Nme5 Nucleoside diphosphate kinase homolog 5 in Mus musculus

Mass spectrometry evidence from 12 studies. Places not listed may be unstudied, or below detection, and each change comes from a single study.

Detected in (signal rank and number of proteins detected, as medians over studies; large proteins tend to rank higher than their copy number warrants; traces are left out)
sperm | rank 1500 of 4600 (2 studies, 1400 to 1500)
astrocytes | rank 2900 of 6200 (1 study)
testis | rank 2600 of 4700 (4 studies, 1000 to 4000)
round spermatids | rank 3500 of 6100 (2 studies, 2200 to 4800)
lung | rank 3800 of 6600 (3 studies, 3800 to 6600)

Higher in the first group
sorted male germ cells from mouse testis | round spermatids vs late diplotene spermatocytes | 5.9-fold (n=3)